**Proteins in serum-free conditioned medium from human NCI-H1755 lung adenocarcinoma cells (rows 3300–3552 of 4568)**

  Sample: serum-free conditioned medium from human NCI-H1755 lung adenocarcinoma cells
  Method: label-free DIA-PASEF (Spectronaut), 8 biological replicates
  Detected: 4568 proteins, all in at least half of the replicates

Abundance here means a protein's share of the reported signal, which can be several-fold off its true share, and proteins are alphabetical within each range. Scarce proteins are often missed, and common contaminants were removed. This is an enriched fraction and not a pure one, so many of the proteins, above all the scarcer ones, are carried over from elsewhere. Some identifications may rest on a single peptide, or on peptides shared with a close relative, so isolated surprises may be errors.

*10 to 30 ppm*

| symbol | known location |
| --- | --- |
| ABR | cell projection and dendritic spine |
| ACAA1 | peroxisome |
| ACADSB | mitochondrion |
| AFF4 | nucleus and chromosome |
| AFG2A | cytoplasm and mitochondrion |
| AGAP3 | cytoplasm |
| AKT1S1 | cytoplasm and cytosol |
| APPL2 | early endosome membrane and nucleus |
| AQR | nucleus and nucleoplasm |
| AREG | membrane |
| ARHGEF7 | cell junction and focal adhesion |
| ARIH2 | nucleus and cytoplasm |
| ASMTL |  |
| ATF2 | nucleus and cytoplasm |
| ATG4B | cytoplasm and cytosol |
| ATG5 | cytoplasm and preautophagosomal structure membrane |
| ATP5PO | mitochondrion |
| ATR | nucleus and chromosome |
| ATRX | nucleus and chromosome |
| B3GLCT | endoplasmic reticulum |
| BAG1 | nucleus and cytoplasm |
| BAG5 |  |
| BAIAP2 | cytoplasm and membrane |
| BID | cytoplasm and mitochondrion |
| BOD1L1 | chromosome |
| BPGM |  |
| BSDC1 |  |
| C1GALT1C1 | membrane |
| C1orf122 |  |
| C5orf22 |  |
| CA11 | secreted |
| CA2 | cytoplasm and cell membrane |
| CCDC86 | nucleus and chromosome |
| CCN5 | secreted |
| CCNB1 | cytoplasm and nucleus |
| CD276 | membrane |
| CD47 | cell membrane |
| CDC42SE2 | cytoplasm and cytoskeleton |
| CDH10 | cell membrane |
| CDH6 | cell membrane |
| CDK12 | nucleus |
| CENPC | nucleus and chromosome |
| CENPF | cytoplasm and perinuclear region |
| CEP41 | cytoplasm and cytoskeleton |
| CHI3L1 | secreted and extracellular space |
| CHML | cytoplasm and cytosol |
| CIT | cytoplasm |
| CLIP2 | cytoplasm and cytoskeleton |
| COG1 | Golgi |
| COL4A2 | secreted and extracellular space |
| COL9A1 | secreted and extracellular space |
| CRABP2 | cytoplasm and endoplasmic reticulum |
| CREB1 | nucleus |
| CYB5B | mitochondrion |
| DDB2 | nucleus and chromosome |
| DHX29 | cytoplasm |
| DMAP1 | nucleus and cytoplasm |
| DMTN | cytoplasm and cytosol |
| DNPH1 | cytoplasm and nucleus |
| DOCK10 | nucleus and cytoplasm |
| DOCK5 | cytoplasm and cell membrane |
| DOHH |  |
| DPP4 | secreted and cell membrane |
| DUSP12 | nucleus and cytoplasm |
| DYNLT1 | Golgi and cytoplasm |
| FAM171A1 | cell membrane |
| FAM98B | nucleus and cytoplasm |
| FBN1 | secreted and extracellular space |
| FKBP5 | cytoplasm and nucleus |
| FLRT3 | cell membrane and presynaptic cell membrane |
| FLVCR1 | cell membrane and mitochondrion |
| FSD1 | cytoplasm and cytoskeleton |
| FST | secreted and nucleus |
| FURIN | Golgi and cell membrane |
| GALNT1 | Golgi and secreted |
| GBF1 | Golgi and endoplasmic reticulum |
| GCFC2 | nucleus and nucleoplasm |
| GCHFR | nucleus and cytoplasm |
| GCN1 | cytoplasm |
| GCNT2 | Golgi |
| GGA3 | Golgi and endosome membrane |
| GLCE | Golgi |
| GOLM2 | membrane |
| GON7 | nucleus |
| GPATCH11 | chromosome and centromere |
| GPRIN1 | cell membrane and cell projection |
| GSDME | cell membrane and cytoplasm |
| GSKIP | cytoplasm and nucleus |
| GTF3C4 | nucleus |
| HDHD2 |  |
| HMGN5 | nucleus |
| HOOK3 | cytoplasm and cytoskeleton |
| ICAM5 | membrane |
| IDH3B | mitochondrion |
| IL11 | secreted |
| INF2 | cytoplasm and perinuclear region |
| INHBA | secreted |
| INTS13 | nucleus and cytoplasm |
| INTS3 | nucleus and cytoplasm |
| IQGAP2 |  |
| ITCH | cell membrane and cytoplasm |
| KIF4A | nucleus and cytoplasm |
| L3HYPDH |  |
| LPL | cell membrane and secreted |
| LRSAM1 | cytoplasm |
| LSR | cell membrane and cell junction |
| LTBP1 | secreted and extracellular space |
| MAGEA10 | nucleus |
| MAGED2 |  |
| MAP7D3 | cytoplasm and cytoskeleton |
| MASP1 | secreted |
| MBLAC1 | cytoplasm and cytosol |
| MBP | myelin membrane and nucleus |
| MDFIC | nucleus and nucleolus |
| MED20 | nucleus |
| MEGF8 | membrane |
| MENT | secreted |
| MGAT4B | Golgi |
| MGME1 | mitochondrion |
| MICAL3 | cytoplasm and cell cortex |
| MICALL2 | cell membrane and cell junction |
| MID1 | cytoplasm and cytoskeleton |
| MMP7 | secreted and extracellular space |
| MMP9 | secreted and extracellular space |
| MON2 | early endosome membrane |
| MRC2 | membrane |
| MRPL39 | mitochondrion |
| MRPS27 | cytoplasm and mitochondrion |
| MSH6 | nucleus and chromosome |
| MTA1 | nucleus and cytoplasm |
| MUC5AC | secreted |
| MYO1C | cytoplasm and nucleus |
| NAGPA | Golgi |
| NAP1L5 | nucleus |
| NCAPG | nucleus and cytoplasm |
| NDC80 | nucleus and chromosome |
| NDE1 | cytoplasm and cytoskeleton |
| NDUFV2 | mitochondrion |
| NECTIN3 | cell membrane and postsynaptic cell membrane |
| NEO1 | cell membrane |
| NFASC | cell membrane and cell junction |
| NFIC | nucleus |
| NHEJ1 | nucleus and chromosome |
| NHLRC3 | secreted |
| NHP2 | nucleus and nucleolus |
| NMT2 | cytoplasm and membrane |
| NOP16 | nucleus and nucleolus |
| NTMT1 | nucleus |
| NUDT15 |  |
| NUMB | cell membrane and endosome membrane |
| NUP35 | nucleus and nuclear pore complex |
| NUP43 | chromosome and centromere |
| OCRL | cytoplasmic vesicle and phagosome membrane |
| PAF1 | nucleus |
| PATL1 | cytoplasm and p-body |
| PCM1 | cytoplasm and cytoskeleton |
| PDZD8 | endoplasmic reticulum |
| PHB1 | mitochondrion and nucleus |
| PHF6 | nucleus and nucleolus |
| PICALM | cell membrane and membrane |
| PKP3 | nucleus and cell junction |
| PLAT | secreted and extracellular space |
| PLXNA1 | cell membrane |
| POLA1 | nucleus and cytoplasm |
| POLD1 | nucleus |
| POLD4 | nucleus |
| POLR1B | nucleus and nucleolus |
| POLR1E | nucleus and nucleolus |
| POLR2M |  |
| POLR3F | nucleus |
| PON2 | membrane |
| POP1 | nucleus and nucleolus |
| POP7 | nucleus and nucleolus |
| POU2F1 | nucleus |
| PRPF4 | nucleus |
| PSG4 | secreted |
| PTP4A1 | cell membrane and early endosome |
| QRICH1 | nucleus and cytoplasm |
| RABEP2 | cytoplasm and early endosome |
| RAP1A | cell membrane and cytoplasm |
| RBPJ | nucleus and cytoplasm |
| RCC1L | mitochondrion |
| RELCH | recycling endosome and Golgi |
| RFC2 | nucleus |
| RGS10 | cytoplasm and cytosol |
| RHOG | cell membrane |
| RMC1 | lysosome and late endosome membrane |
| RNASEH2A | nucleus |
| RNF25 | cytoplasm |
| RPS27A | cytoplasm and nucleus |
| RRAS2 | cell membrane and Golgi |
| RRP1B | nucleus and nucleolus |
| RTF2 | chromosome |
| RTN4RL2 | cell membrane and membrane raft |
| RUFY1 | early endosome membrane |
| SAAL1 | nucleus |
| SARS2 | mitochondrion |
| SCG5 | secreted |
| SDK2 | cell membrane and synapse |
| SEMA3D | secreted |
| SEMA4C | postsynaptic density membrane and cytoplasmic vesicle |
| SEMA7A | cell membrane |
| SERF2 |  |
| SF3B5 | nucleus |
| SHMT1 | cytoplasm |
| SIN3A | nucleus and nucleolus |
| SIPA1 | nucleus and cytoplasm |
| SLC38A10 | membrane |
| SLC4A2 | apical cell membrane and basolateral cell membrane |
| SMARCD2 | nucleus |
| SMARCD3 | nucleus |
| SMCHD1 | chromosome |
| SP3 | nucleus and pml body |
| SPAST | membrane and endoplasmic reticulum |
| SPATS2L | cytoplasm and nucleus |
| SPIN1 | nucleus and nucleolus |
| SRRM1 | nucleus |
| SS18 | nucleus |
| ST8SIA4 | Golgi and secreted |
| STAT6 | cytoplasm and nucleus |
| STX10 | Golgi |
| SUPT6H | nucleus |
| TAF10 | nucleus |
| TAF15 | nucleus and cytoplasm |
| TAF4 | nucleus |
| TBC1D22A |  |
| TBC1D23 | Golgi and cytoplasmic vesicle |
| THOC2 | nucleus and cytoplasm |
| THOC3 | nucleus |
| THOC5 | nucleus and cytoplasm |
| TRIM16 | cytoplasm |
| TSEN15 | nucleus and nucleolus |
| TSFM | mitochondrion |
| TTC5 | nucleus and cytoplasm |
| UBE3C |  |
| UBQLN2 | cytoplasm and nucleus |
| UEVLD |  |
| USP47 | cytoplasm |
| USP48 | cytoplasm and nucleus |
| UTP15 | nucleus and nucleolus |
| VAMP8 | lysosome and early endosome membrane |
| VPS16 | late endosome membrane and lysosome |
| WASHC2A | early endosome membrane and cell membrane |
| WASHC5 | cytoplasm and cytosol |
| WTAP | nucleus and nucleoplasm |
| XRCC4 | nucleus and chromosome |
| YTHDF1 | cytoplasm and p-body |
| ZC3H18 | nucleus |
| ZC3H4 | chromosome |
| ZNF326 | nucleus |
| ZNF579 | nucleus |
| ZNF830 | nucleus and chromosome |
| ZW10 | cytoplasm and endoplasmic reticulum |